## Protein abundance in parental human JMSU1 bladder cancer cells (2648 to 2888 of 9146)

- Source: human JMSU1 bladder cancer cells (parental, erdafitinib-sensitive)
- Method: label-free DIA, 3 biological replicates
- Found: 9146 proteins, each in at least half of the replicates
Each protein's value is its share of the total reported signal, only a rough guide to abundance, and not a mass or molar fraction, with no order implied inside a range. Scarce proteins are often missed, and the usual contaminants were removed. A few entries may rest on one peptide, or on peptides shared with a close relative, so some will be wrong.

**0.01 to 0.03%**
{"Gene name": "ACADM", "Accession": "P11310"}
{"Gene name": "AFDN", "Accession": "P55196"}
{"Gene name": "AGPAT1", "Accession": "Q99943"}
{"Gene name": "AK3", "Accession": "Q9UIJ7"}
{"Gene name": "AKT1", "Accession": "P31749"}
{"Gene name": "AKT2", "Accession": "P31751"}
{"Gene name": "ANGEL2", "Accession": "Q5VTE6"}
{"Gene name": "APMAP", "Accession": "Q9HDC9"}
{"Gene name": "ARHGAP5", "Accession": "Q13017"}
{"Gene name": "ARL6IP4", "Accession": "Q66PJ3"}
{"Gene name": "ATP2C1", "Accession": "P98194"}
{"Gene name": "ATP5PO", "Accession": "P48047"}
{"Gene name": "BAHD1", "Accession": "Q8TBE0"}
{"Gene name": "BRD9", "Accession": "Q9H8M2"}
{"Gene name": "BRIX1", "Accession": "Q8TDN6"}
{"Gene name": "BTBD8", "Accession": "Q5XKL5"}
{"Gene name": "BTF3", "Accession": "P20290"}
{"Gene name": "C6orf47", "Accession": "O95873"}
{"Gene name": "CALD1", "Accession": "Q05682"}
{"Gene name": "CASP3", "Accession": "P42574"}
{"Gene name": "CCDC43", "Accession": "Q96MW1"}
{"Gene name": "CD2BP2", "Accession": "O95400"}
{"Gene name": "CD63", "Accession": "P08962"}
{"Gene name": "CDK12", "Accession": "Q9NYV4"}
{"Gene name": "CDK5RAP2", "Accession": "Q96SN8"}
{"Gene name": "CENPC", "Accession": "Q03188"}
{"Gene name": "CEP131", "Accession": "Q9UPN4"}
{"Gene name": "CFAP298", "Accession": "P57076"}
{"Gene name": "CFL2", "Accession": "Q9Y281"}
{"Gene name": "CHM", "Accession": "P24386"}
{"Gene name": "CIAPIN1", "Accession": "Q6FI81"}
{"Gene name": "CRIM1", "Accession": "Q9NZV1"}
{"Gene name": "CRYZL1", "Accession": "O95825"}
{"Gene name": "CTNNB1", "Accession": "P35222"}
{"Gene name": "DCAF13", "Accession": "Q9NV06"}
{"Gene name": "DDX56", "Accession": "Q9NY93"}
{"Gene name": "DIS3L2", "Accession": "Q8IYB7"}
{"Gene name": "DNAJC17", "Accession": "Q9NVM6"}
{"Gene name": "DPP3", "Accession": "Q9NY33"}
{"Gene name": "DRG2", "Accession": "P55039"}
{"Gene name": "DROSHA", "Accession": "Q9NRR4"}
{"Gene name": "EHD2", "Accession": "Q9NZN4"}
{"Gene name": "EIF2B1", "Accession": "Q14232"}
{"Gene name": "EIF2B5", "Accession": "Q13144"}
{"Gene name": "EIF5A", "Accession": "P63241"}
{"Gene name": "ENDOD1", "Accession": "O94919"}
{"Gene name": "ERCC1", "Accession": "P07992"}
{"Gene name": "EWSR1", "Accession": "Q01844"}
{"Gene name": "FAM193B", "Accession": "Q96PV7"}
{"Gene name": "FSTL1", "Accession": "Q12841"}
{"Gene name": "FYCO1", "Accession": "Q9BQS8"}
{"Gene name": "GOLGA3", "Accession": "Q08378"}
{"Gene name": "GPAT2", "Accession": "Q6NUI2"}
{"Gene name": "GPATCH4", "Accession": "Q5T3I0"}
{"Gene name": "H6PD", "Accession": "O95479"}
{"Gene name": "HEATR1", "Accession": "Q9H583"}
{"Gene name": "HEXIM1", "Accession": "O94992"}
{"Gene name": "HMGCR", "Accession": "P04035"}
{"Gene name": "HOOK1", "Accession": "Q9UJC3"}
{"Gene name": "HSF1", "Accession": "Q00613"}
{"Gene name": "IBA57", "Accession": "Q5T440"}
{"Gene name": "IPO9", "Accession": "Q96P70"}
{"Gene name": "ISG20L2", "Accession": "Q9H9L3"}
{"Gene name": "ISOC1", "Accession": "Q96CN7"}
{"Gene name": "L3HYPDH", "Accession": "Q96EM0"}
{"Gene name": "LETMD1", "Accession": "Q6P1Q0"}
{"Gene name": "LIG4", "Accession": "P49917"}
{"Gene name": "LRRC20", "Accession": "Q8TCA0"}
{"Gene name": "LSG1", "Accession": "Q9H089"}
{"Gene name": "LSM4", "Accession": "Q9Y4Z0"}
{"Gene name": "MAP1S", "Accession": "Q66K74"}
{"Gene name": "MAP3K2", "Accession": "Q9Y2U5"}
{"Gene name": "MED16", "Accession": "Q9Y2X0"}
{"Gene name": "METTL1", "Accession": "Q9UBP6"}
{"Gene name": "MFN1", "Accession": "Q8IWA4"}
{"Gene name": "Mgu", "Accession": "P10746"}
{"Gene name": "MICALL2", "Accession": "Q8IY33"}
{"Gene name": "MLH3", "Accession": "Q9UHC1"}
{"Gene name": "MRPL24", "Accession": "Q96A35"}
{"Gene name": "MRPL40", "Accession": "Q9NQ50"}
{"Gene name": "MYD88", "Accession": "Q99836"}
{"Gene name": "MYO6", "Accession": "Q9UM54"}
{"Gene name": "MYO9A", "Accession": "B2RTY4"}
{"Gene name": "MYO9B", "Accession": "Q13459"}
{"Gene name": "NADK", "Accession": "O95544"}
{"Gene name": "NCKAP1", "Accession": "Q9Y2A7"}
{"Gene name": "NDC80", "Accession": "O14777"}
{"Gene name": "NDUFAF1", "Accession": "Q9Y375"}
{"Gene name": "NECAP1", "Accession": "Q8NC96"}
{"Gene name": "NETO2", "Accession": "Q8NC67"}
{"Gene name": "NIPSNAP3A", "Accession": "Q9UFN0"}
{"Gene name": "NIT1", "Accession": "Q86X76"}
{"Gene name": "NOP56", "Accession": "O00567"}
{"Gene name": "NSMAF", "Accession": "Q92636"}
{"Gene name": "NUP35", "Accession": "Q8NFH5"}
{"Gene name": "PAAF1", "Accession": "Q9BRP4"}
{"Gene name": "PABPN1", "Accession": "Q86U42"}
{"Gene name": "PDE4DIP", "Accession": "Q5VU43"}
{"Gene name": "PIK3R1", "Accession": "P27986"}
{"Gene name": "PLS3", "Accession": "P13797"}
{"Gene name": "POLD3", "Accession": "Q15054"}
{"Gene name": "POP1", "Accession": "Q99575"}
{"Gene name": "PPARG", "Accession": "P37231"}
{"Gene name": "PPIP5K2", "Accession": "O43314"}
{"Gene name": "PPP6C", "Accession": "O00743"}
{"Gene name": "PPP6R3", "Accession": "Q5H9R7"}
{"Gene name": "PRDM2", "Accession": "Q13029"}
{"Gene name": "PRMT7", "Accession": "Q9NVM4"}
{"Gene name": "PRPF6", "Accession": "O94906"}
{"Gene name": "PRR11", "Accession": "Q96HE9"}
{"Gene name": "PRTFDC1", "Accession": "Q9NRG1"}
{"Gene name": "PSMC2", "Accession": "P35998"}
{"Gene name": "PSMD4", "Accession": "P55036"}
{"Gene name": "PTK2", "Accession": "Q05397"}
{"Gene name": "PYM1", "Accession": "Q9BRP8"}
{"Gene name": "RAB29", "Accession": "O14966"}
{"Gene name": "RAD23B", "Accession": "P54727"}
{"Gene name": "RBM27", "Accession": "Q9P2N5"}
{"Gene name": "REEP5", "Accession": "Q00765"}
{"Gene name": "RER1", "Accession": "O15258"}
{"Gene name": "RIGI", "Accession": "O95786"}
{"Gene name": "RMND1", "Accession": "Q9NWS8"}
{"Gene name": "RPL9", "Accession": "P32969"}
{"Gene name": "S100A4", "Accession": "P26447"}
{"Gene name": "S1PR1", "Accession": "P21453"}
{"Gene name": "SBF1", "Accession": "O95248"}
{"Gene name": "SERPINB7", "Accession": "O75635"}
{"Gene name": "SETDB1", "Accession": "Q15047"}
{"Gene name": "SF3A3", "Accession": "Q12874"}
{"Gene name": "SF3B6", "Accession": "Q9Y3B4"}
{"Gene name": "SFSWAP", "Accession": "Q12872"}
{"Gene name": "SH3GL1", "Accession": "Q99961"}
{"Gene name": "SIK3", "Accession": "Q9Y2K2"}
{"Gene name": "SMG5", "Accession": "Q9UPR3"}
{"Gene name": "SNRPB2", "Accession": "P08579"}
{"Gene name": "SNRPF", "Accession": "P62306"}
{"Gene name": "SPCS2", "Accession": "Q15005"}
{"Gene name": "SPR", "Accession": "P35270"}
{"Gene name": "SSH3", "Accession": "Q8TE77"}
{"Gene name": "STARD9", "Accession": "Q9P2P6"}
{"Gene name": "STX6", "Accession": "O43752"}
{"Gene name": "SUN2", "Accession": "Q9UH99"}
{"Gene name": "SURF4", "Accession": "O15260"}
{"Gene name": "SYMPK", "Accession": "Q92797"}
{"Gene name": "SYNJ1", "Accession": "O43426"}
{"Gene name": "TAB1", "Accession": "Q15750"}
{"Gene name": "TARBP2", "Accession": "Q15633"}
{"Gene name": "TBC1D24", "Accession": "Q9ULP9"}
{"Gene name": "THAP12", "Accession": "O43422"}
{"Gene name": "TIMM21", "Accession": "Q9BVV7"}
{"Gene name": "TLK2", "Accession": "Q86UE8"}
{"Gene name": "TSEN54", "Accession": "Q7Z6J9"}
{"Gene name": "TWNK", "Accession": "Q96RR1"}
{"Gene name": "U2AF1", "Accession": "Q01081"}
{"Gene name": "UBA5", "Accession": "Q9GZZ9"}
{"Gene name": "UBA6", "Accession": "A0AVT1"}
{"Gene name": "UBTD2", "Accession": "Q8WUN7"}
{"Gene name": "USP42", "Accession": "Q9H9J4"}
{"Gene name": "UTP18", "Accession": "Q9Y5J1"}
{"Gene name": "VPS50", "Accession": "Q96JG6"}
{"Gene name": "WASHC4", "Accession": "Q2M389"}
{"Gene name": "WBP2", "Accession": "Q969T9"}
{"Gene name": "ZBTB11", "Accession": "O95625"}
{"Gene name": "ZMYM3", "Accession": "Q14202"}
{"Gene name": "ZNF185", "Accession": "O15231"}
{"Gene name": "ZYG11B", "Accession": "Q9C0D3"}

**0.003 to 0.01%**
{"Gene name": "ACADS", "Protein id": "P16219"}
{"Gene name": "AKAP10", "Protein id": "O43572"}
{"Gene name": "AMPD2", "Protein id": "Q01433"}
{"Gene name": "AP1S1", "Protein id": "P61966"}
{"Gene name": "ATRX", "Protein id": "P46100"}
{"Gene name": "CACYBP", "Protein id": "Q9HB71"}
{"Gene name": "CCDC47", "Protein id": "Q96A33"}
{"Gene name": "CEBPZ", "Protein id": "Q03701"}
{"Gene name": "CENPH", "Protein id": "Q9H3R5"}
{"Gene name": "CEP41", "Protein id": "Q9BYV8"}
{"Gene name": "CLCN3", "Protein id": "P51790"}
{"Gene name": "CYLD", "Protein id": "Q9NQC7"}
{"Gene name": "DCAF1", "Protein id": "Q9Y4B6"}
{"Gene name": "DMAP1", "Protein id": "Q9NPF5"}
{"Gene name": "EPS8L2", "Protein id": "Q9H6S3"}
{"Gene name": "FAM111A", "Protein id": "Q96PZ2"}
{"Gene name": "FAM72C/FAM72D", "Protein id": "H0Y354"}
{"Gene name": "GABPB2", "Protein id": "Q8TAK5"}
{"Gene name": "GNA11", "Protein id": "P29992"}
{"Gene name": "GSK3B", "Protein id": "P49841"}
{"Gene name": "IRF3", "Protein id": "Q14653"}
{"Gene name": "IRGQ", "Protein id": "Q8WZA9"}
{"Gene name": "ITGA6", "Protein id": "P23229"}
{"Gene name": "KIF1C", "Protein id": "O43896"}
{"Gene name": "MBTD1", "Protein id": "Q05BQ5"}
{"Gene name": "MMP14", "Protein id": "P50281"}
{"Gene name": "MRPS30", "Protein id": "Q9NP92"}
{"Gene name": "MYO10", "Protein id": "Q9HD67"}
{"Gene name": "NCEH1", "Protein id": "Q6PIU2"}
{"Gene name": "NEMF", "Protein id": "O60524"}
{"Gene name": "NEMP1", "Protein id": "O14524"}
{"Gene name": "NFS1", "Protein id": "Q9Y697"}
{"Gene name": "NOP58", "Protein id": "Q9Y2X3"}
{"Gene name": "NUMBL", "Protein id": "Q9Y6R0"}
{"Gene name": "NUP85", "Protein id": "Q9BW27"}
{"Gene name": "PES1", "Protein id": "O00541"}
{"Gene name": "POLR2B", "Protein id": "P30876"}
{"Gene name": "PPP2R5D", "Protein id": "Q14738"}
{"Gene name": "PRIM1", "Protein id": "P49642"}
{"Gene name": "PSMD11", "Protein id": "O00231"}
{"Gene name": "PTBP3", "Protein id": "O95758"}
{"Gene name": "PTPRS", "Protein id": "Q13332"}
{"Gene name": "PYGB", "Protein id": "P11216"}
{"Gene name": "QKI", "Protein id": "Q96PU8"}
{"Gene name": "RAB5C", "Protein id": "P51148"}
{"Gene name": "RBM17", "Protein id": "Q96I25"}
{"Gene name": "RICTOR", "Protein id": "Q6R327"}
{"Gene name": "RIOK3", "Protein id": "O14730"}
{"Gene name": "RNF115", "Protein id": "Q9Y4L5"}
{"Gene name": "RPL31", "Protein id": "P62899"}
{"Gene name": "RPP38", "Protein id": "P78345"}
{"Gene name": "RRM2", "Protein id": "P31350"}
{"Gene name": "S100A13", "Protein id": "Q99584"}
{"Gene name": "SACS", "Protein id": "Q9NZJ4"}
{"Gene name": "SEC24B", "Protein id": "O95487"}
{"Gene name": "SLC15A4", "Protein id": "Q8N697"}
{"Gene name": "SLC27A1", "Protein id": "Q6PCB7"}
{"Gene name": "SNAPC4", "Protein id": "Q5SXM2"}
{"Gene name": "SPINT2", "Protein id": "O43291"}
{"Gene name": "SRI", "Protein id": "P30626"}
{"Gene name": "SSU72", "Protein id": "Q9NP77"}
{"Gene name": "STX18", "Protein id": "Q9P2W9"}
{"Gene name": "SURF2", "Protein id": "Q15527"}
{"Gene name": "TCF20", "Protein id": "Q9UGU0"}
{"Gene name": "THUMPD3", "Protein id": "Q9BV44"}
{"Gene name": "TMEM186", "Protein id": "Q96B77"}
{"Gene name": "TNPO2", "Protein id": "O14787"}
{"Gene name": "TRIM3", "Protein id": "O75382"}
{"Gene name": "TRIM56", "Protein id": "Q9BRZ2"}
{"Gene name": "TUBG1", "Protein id": "P23258"}
{"Gene name": "TXNDC17", "Protein id": "Q9BRA2"}
{"Gene name": "UQCRC1", "Protein id": "P31930"}
{"Gene name": "ZC3H12C", "Protein id": "Q9C0D7"}
{"Gene name": "ZFC3H1", "Protein id": "O60293"}
{"Gene name": "ZNFX1", "Protein id": "Q9P2E3"}